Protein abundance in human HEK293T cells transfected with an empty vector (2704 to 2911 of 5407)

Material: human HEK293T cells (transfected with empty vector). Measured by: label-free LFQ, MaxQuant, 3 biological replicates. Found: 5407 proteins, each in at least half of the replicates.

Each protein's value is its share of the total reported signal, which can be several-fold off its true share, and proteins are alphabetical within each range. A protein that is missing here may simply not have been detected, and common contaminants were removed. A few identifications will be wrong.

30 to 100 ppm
* AAR2, Protein AAR2 homolog [Q9Y312]
* ABCB10, ATP-binding cassette sub-family B member 10, mitochondrial [Q9NRK6]
* ABCB7, Iron-sulfur clusters transporter ABCB7, mitochondrial [O75027]
* ACOX1, Peroxisomal acyl-coenzyme A oxidase 1 [Q15067]
* ADPGK, ADP-dependent glucokinase [Q9BRR6]
* ADPRS, ADP-ribosylhydrolase ARH3 [Q9NX46]
* AKAP1, A-kinase anchor protein 1, mitochondrial [Q92667]
* AKT1S1, Proline-rich AKT1 substrate 1 [Q96B36]
* ALDH1L2, Mitochondrial 10-formyltetrahydrofolate dehydrogenase [Q3SY69]
* ALG8, Dolichyl pyrophosphate Glc1Man9GlcNAc2 alpha-1,3-glucosyltransferase [Q9BVK2]
* AP2A1, AP-2 complex subunit alpha-1 [O95782]
* ARFGAP2, ADP-ribosylation factor GTPase-activating protein 2 [Q8N6H7]
* ARFIP2, Arfaptin-2 [P53365]
* ARHGAP17, Rho GTPase-activating protein 17 [Q68EM7]
* ARL6IP4, ADP-ribosylation factor-like protein 6-interacting protein 4 [Q66PJ3]
* ARL6IP5, PRA1 family protein 3 [O75915]
* ARL8B, ADP-ribosylation factor-like protein 8B [Q9NVJ2]
* ARPIN, Arpin [Q7Z6K5]
* ATG7, Ubiquitin-like modifier-activating enzyme ATG7 [O95352]
* ATG9A, Autophagy-related protein 9A [Q7Z3C6]
* ATP2B4, Plasma membrane calcium-transporting ATPase 4 [P23634]
* AUP1, Lipid droplet-regulating VLDL assembly factor AUP1 [Q9Y679]
* BASP1, Brain acid soluble protein 1 [P80723]
* BICD2, Protein bicaudal D homolog 2 [Q8TD16]
* BRD7, Bromodomain-containing protein 7 [Q9NPI1]
* CAPN1, Calpain-1 catalytic subunit [P07384]
* CCNA2, Cyclin-A2 [P20248]
* CD59, CD59 glycoprotein [P13987]
* CD99L2, CD99 antigen-like protein 2 [Q8TCZ2]
* CDC16, Cell division cycle protein 16 homolog [Q13042]
* CDS2, Phosphatidate cytidylyltransferase 2 [O95674]
* CHD1, Chromodomain-helicase-DNA-binding protein 1 [O14646]
* CHD7, Chromodomain-helicase-DNA-binding protein 7 [Q9P2D1]
* CHD8, Chromodomain-helicase-DNA-binding protein 8 [Q9HCK8]
* CHMP3, Charged multivesicular body protein 3 [Q9Y3E7]
* CHTF18, Chromosome transmission fidelity protein 18 homolog [Q8WVB6]
* CIAO2B, Cytosolic iron-sulfur assembly component 2B [Q9Y3D0]
* CLIP1, CAP-Gly domain-containing linker protein 1 [P30622]
* CMSS1, Protein CMSS1 [Q9BQ75]
* CUTC, Copper homeostasis protein cutC homolog [Q9NTM9]
* CZIB, CXXC motif containing zinc binding protein [Q9NWV4]
* DAG1, Dystroglycan 1 [Q14118]
* DCTN3, Dynactin subunit 3 [O75935]
* DCTN6, Dynactin subunit 6 [O00399]
* DCUN1D1, DCN1-like protein 1 [Q96GG9]
* DHRS4, Dehydrogenase/reductase SDR family member 4 [Q9BTZ2]
* DHTKD1, 2-oxoadipate dehydrogenase complex component E1 [Q96HY7]
* DICER1, Endoribonuclease Dicer [Q9UPY3]
* DLG3, Disks large homolog 3 [Q92796]
* DNPEP, Aspartyl aminopeptidase [Q9ULA0]
* DPCD, Protein DPCD [Q9BVM2]
* DUS3L, tRNA-dihydrouridine(47) synthase [NAD(P)(+)]-like [Q96G46]
* EIF1AD, Probable RNA-binding protein EIF1AD [Q8N9N8]
* EIF2D, Eukaryotic translation initiation factor 2D [P41214]
* EIF4E2, Eukaryotic translation initiation factor 4E type 2 [O60573]
* EMC4, ER membrane protein complex subunit 4 [Q5J8M3]
* EMC7, Endoplasmic reticulum membrane protein complex subunit 7 [Q9NPA0]
* ENY2, Transcription and mRNA export factor ENY2 [Q9NPA8]
* ERGIC3, Endoplasmic reticulum-Golgi intermediate compartment protein 3 [Q9Y282]
* ESF1, ESF1 homolog [Q9H501]
* FAIM, Fas apoptotic inhibitory molecule 1 [Q9NVQ4]
* FAM168A, Protein FAM168A [Q92567]
* FLOT1, Flotillin-1 [O75955]
* GBF1, Golgi-specific brefeldin A-resistance guanine nucleotide exchange factor 1 [Q92538]
* GCC2, GRIP and coiled-coil domain-containing protein 2 [Q8IWJ2]
* GEMIN7, Gem-associated protein 7 [Q9H840]
* GIGYF2, GRB10-interacting GYF protein 2 [Q6Y7W6]
* GLB1, Beta-galactosidase [P16278]
* GMPR2, GMP reductase 2 [Q9P2T1]
* GNB4, Guanine nucleotide-binding protein subunit beta-4 [Q9HAV0]
* GOLIM4, Golgi integral membrane protein 4 [O00461]
* GPALPP1, GPALPP motifs-containing protein 1 [Q8IXQ4]
* GPX4, Phospholipid hydroperoxide glutathione peroxidase GPX4 [P36969]
* GTPBP10, GTP-binding protein 10 [A4D1E9]
* HACL1, 2-hydroxyacyl-CoA lyase 1 [Q9UJ83]
* HAX1, HCLS1-associated protein X-1 [O00165]
* HERC2, E3 ubiquitin-protein ligase HERC2 [O95714]
* HEXA, Beta-hexosaminidase subunit alpha [P06865]
* HEXIM1, Protein HEXIM1 [O94992]
* HIGD1A/HIGD1C, HIG1 domain family member 1A, mitochondrial [Q9Y241]
* HOOK1, Protein Hook homolog 1 [Q9UJC3]
* HPF1, Histone PARylation factor 1 [Q9NWY4]
* HSBP1, Heat shock factor-binding protein 1 [O75506]
* IAH1, Isoamyl acetate-hydrolyzing esterase 1 homolog [Q2TAA2]
* ICMT, Protein-S-isoprenylcysteine O-methyltransferase [O60725]
* IFIT5, Interferon-induced protein with tetratricopeptide repeats 5 [Q13325]
* IGBP1, Immunoglobulin-binding protein 1 [P78318]
* INTS3, Integrator complex subunit 3 [Q68E01]
* IPO8, Importin-8 [O15397]
* ISCU, Iron-sulfur cluster assembly enzyme ISCU [Q9H1K1]
* IVD, Isovaleryl-CoA dehydrogenase, mitochondrial [P26440]
* IWS1, Protein IWS1 homolog [Q96ST2]
* KGD4, Alpha-ketoglutarate dehydrogenase component 4 [P82909]
* KHDC4, KH homology domain-containing protein 4 [Q7Z7F0]
* KIAA1143, Uncharacterized protein KIAA1143 [Q96AT1]
* LCLAT1, Lysocardiolipin acyltransferase 1 [Q6UWP7]
* LIN28B, Protein lin-28 homolog B [Q6ZN17]
* LLPH, Protein LLP homolog [Q9BRT6]
* LNPK, Endoplasmic reticulum junction formation protein lunapark [Q9C0E8]
* LRATD2, Protein LRATD2 [Q96KN1]
* LSM1, U6 snRNA-associated Sm-like protein LSm1 [O15116]
* MAP9, Microtubule-associated protein 9 [Q49MG5]
* MAPRE2, Microtubule-associated protein RP/EB family member 2 [Q15555]
* MBOAT7, Membrane-bound acylglycerophosphatidylinositol O-acyltransferase MBOAT7 [Q96N66]
* MCCC2, Methylcrotonoyl-CoA carboxylase beta chain, mitochondrial [Q9HCC0]
* MCRIP1, Mapk-regulated corepressor-interacting protein 1 [C9JLW8]
* MEA1, Male-enhanced antigen 1 [Q16626]
* METTL3, N(6)-adenosine-methyltransferase catalytic subunit METTL3 [Q86U44]
* MINDY3, Ubiquitin carboxyl-terminal hydrolase MINDY-3 [Q9H8M7]
* MMS19, MMS19 nucleotide excision repair protein homolog [Q96T76]
* MOSPD2, Motile sperm domain-containing protein 2 [Q8NHP6]
* MPG, DNA-3-methyladenine glycosylase [P29372]
* MRPL21, Large ribosomal subunit protein bL21m [Q7Z2W9]
* MRPL22, Large ribosomal subunit protein uL22m [Q9NWU5]
* MRPL38, Large ribosomal subunit protein mL38 [Q96DV4]
* MRPL50, Large ribosomal subunit protein mL50 [Q8N5N7]
* MRPL58, Large ribosomal subunit protein mL62 [Q14197]
* MRPS5, Small ribosomal subunit protein uS5m [P82675]
* MSMO1, Methylsterol monooxygenase 1 [Q15800]
* MYO1B, Unconventional myosin-Ib [O43795]
* NAA20, N-alpha-acetyltransferase 20 [P61599]
* NAA25, N-alpha-acetyltransferase 25, NatB auxiliary subunit [Q14CX7]
* NCDN, Neurochondrin [Q9UBB6]
* NCKIPSD, NCK-interacting protein with SH3 domain [Q9NZQ3]
* NELFCD, Negative elongation factor C/D [Q8IXH7]
* NELFE, Negative elongation factor E [P18615]
* NFYA, Nuclear transcription factor Y subunit alpha [P23511]
* NGDN, Neuroguidin [Q8NEJ9]
* NIT1, Deaminated glutathione amidase [Q86X76]
* NME3, Nucleoside diphosphate kinase 3 [Q13232]
* NRBP1, Nuclear receptor-binding protein [Q9UHY1]
* NSMCE4A, Non-structural maintenance of chromosomes element 4 homolog A [Q9NXX6]
* NT5C2, Cytosolic purine 5'-nucleotidase [P49902]
* NT5DC2, 5'-nucleotidase domain-containing protein 2 [Q9H857]
* NT5DC3, 5'-nucleotidase domain-containing protein 3 [Q86UY8]
* NXN, Nucleoredoxin [Q6DKJ4]
* OCRL, Inositol polyphosphate 5-phosphatase OCRL [Q01968]
* OVCA2, Esterase OVCA2 [Q8WZ82]
* OXA1L, Mitochondrial inner membrane protein OXA1L [Q15070]
* PAK4, Serine/threonine-protein kinase PAK 4 [O96013]
* PBX1, Pre-B-cell leukemia transcription factor 1 [P40424]
* PCYT1A, Choline-phosphate cytidylyltransferase A [P49585]
* PDIA5, Protein disulfide-isomerase A5 [Q14554]
* PDXDC1, Pyridoxal-dependent decarboxylase domain-containing protein 1 [Q6P996]
* PHF3, PHD finger protein 3 [Q92576]
* PHKA1, Phosphorylase b kinase regulatory subunit alpha, skeletal muscle isoform [P46020]
* PIP4P1, Type 1 phosphatidylinositol 4,5-bisphosphate 4-phosphatase [Q86T03]
* PLOD3, Multifunctional procollagen lysine hydroxylase and glycosyltransferase LH3 [O60568]
* POLD3, DNA polymerase delta subunit 3 [Q15054]
* POLE4, DNA polymerase epsilon subunit 4 [Q9NR33]
* POLR1E, DNA-directed RNA polymerase I subunit RPA49 [Q9GZS1]
* POLR2C, DNA-directed RNA polymerase II subunit RPB3 [P19387]
* POLR3A, DNA-directed RNA polymerase III subunit RPC1 [O14802]
* POLR3D, DNA-directed RNA polymerase III subunit RPC4 [P05423]
* PRKD2, Serine/threonine-protein kinase D2 [Q9BZL6]
* PRRC1, Protein PRRC1 [Q96M27]
* PTK7, Inactive tyrosine-protein kinase 7 [Q13308]
* PTPN23, Tyrosine-protein phosphatase non-receptor type 23 [Q9H3S7]
* PTPRF, Receptor-type tyrosine-protein phosphatase F [P10586]
* RANBP9, Ran-binding protein 9 [Q96S59]
* RBL1, Retinoblastoma-like protein 1 [P28749]
* RBM33, RNA-binding protein 33 [Q96EV2]
* RHOG, Rho-related GTP-binding protein RhoG [P84095]
* RING1, E3 ubiquitin-protein ligase RING1 [Q06587]
* RIOX2, Ribosomal oxygenase 2 [Q8IUF8]
* RPAP3, RNA polymerase II-associated protein 3 [Q9H6T3]
* RPUSD2, Pseudouridylate synthase RPUSD2 [Q8IZ73]
* RRAS2, Ras-related protein R-Ras2 [P62070]
* RRM2, Ribonucleoside-diphosphate reductase subunit M2 [P31350]
* RRP15, RRP15-like protein [Q9Y3B9]
* SAMD4B, Protein Smaug homolog 2 [Q5PRF9]
* SCPEP1, Retinoid-inducible serine carboxypeptidase [Q9HB40]
* SDE2, Splicing regulator SDE2 [Q6IQ49]
* SGPL1, Sphingosine-1-phosphate lyase 1 [O95470]
* SGTB, Small glutamine-rich tetratricopeptide repeat-containing protein beta [Q96EQ0]
* SH3GLB2, Endophilin-B2 [Q9NR46]
* SHTN1, Shootin-1 [A0MZ66]
* SLC25A20, Mitochondrial carnitine/acylcarnitine carrier protein [O43772]
* SLC25A4, ADP/ATP translocase 1 [P12235]
* SNAP23, Synaptosomal-associated protein 23 [O00161]
* SNAPIN, SNARE-associated protein Snapin [O95295]
* SOAT1, Sterol O-acyltransferase 1 [P35610]
* SPR, Sepiapterin reductase [P35270]
* SSNA1, Microtubule nucleation factor SSNA1 [O43805]
* STK4, Serine/threonine-protein kinase 4 [Q13043]
* STX17, Syntaxin-17 [P56962]
* TERF2, Telomeric repeat-binding factor 2 [Q15554]
* THYN1, Thymocyte nuclear protein 1 [Q9P016]
* TMEM165, Putative divalent cation/proton antiporter TMEM165 [Q9HC07]
* TMEM205, Transmembrane protein 205 [Q6UW68]
* TMEM9, Proton-transporting V-type ATPase complex assembly regulator TMEM9 [Q9P0T7]
* TOM1L1, TOM1-like protein 1 [O75674]
* TP53BP1, TP53-binding protein 1 [Q12888]
* TRIM33, E3 ubiquitin-protein ligase TRIM33 [Q9UPN9]
* TSR2, Pre-rRNA-processing protein TSR2 homolog [Q969E8]
* UBE2Q1, Ubiquitin-conjugating enzyme E2 Q1 [Q7Z7E8]
* USP15, Ubiquitin carboxyl-terminal hydrolase 15 [Q9Y4E8]
* USP24, Ubiquitin carboxyl-terminal hydrolase 24 [Q9UPU5]
* UTP25, U3 small nucleolar RNA-associated protein 25 homolog [Q68CQ4]
* VIRMA, Protein virilizer homolog [Q69YN4]
* VPS28, Vacuolar protein sorting-associated protein 28 homolog [Q9UK41]
* VPS52, Vacuolar protein sorting-associated protein 52 homolog [Q8N1B4]
* YAP1, Transcriptional coactivator YAP1 [P46937]
* YIF1A, Protein YIF1A [O95070]
* ZC3HC1, Zinc finger C3HC-type protein 1 [Q86WB0]
* ZCCHC8, Zinc finger CCHC domain-containing protein 8 [Q6NZY4]
* ZNF318, Zinc finger protein 318 [Q5VUA4]
* ZNF346, Zinc finger protein 346 [Q9UL40]